LOC_Os10g35960, Malic enzyme, Oryza sativa

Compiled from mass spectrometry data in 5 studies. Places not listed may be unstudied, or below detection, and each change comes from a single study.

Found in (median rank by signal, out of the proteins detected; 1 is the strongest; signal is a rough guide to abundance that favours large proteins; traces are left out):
- anther — rank 220 of 1700 (1 study)
- shoot (Oryza sativa with Rhizoctonia solani) — rank 580 of 4300 (1 study)
- shoot — rank 600 of 4300 (1 study)
- leaf (Oryza sativa with Magnaporthe oryzae) — rank 440 of 2300 (1 study)
- seedling — rank 690 of 4200 (1 study)
- leaf — rank 760 of 4500 (2 studies, 720 to 800)